Azotobacter vinelandii atpF F0 sector of membrane-bound ATP synthase, subunit B

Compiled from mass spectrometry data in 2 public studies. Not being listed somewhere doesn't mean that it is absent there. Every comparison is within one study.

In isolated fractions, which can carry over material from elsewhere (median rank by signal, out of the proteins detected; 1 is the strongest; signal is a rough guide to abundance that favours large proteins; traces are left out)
cultured cells, partially purified extract; no. 10 of 1300 (1 study)
cultured cells, outer membrane; no. 51 of 430 (1 study)
cultured cells, cytoplasm; no. 160 of 750 (1 study)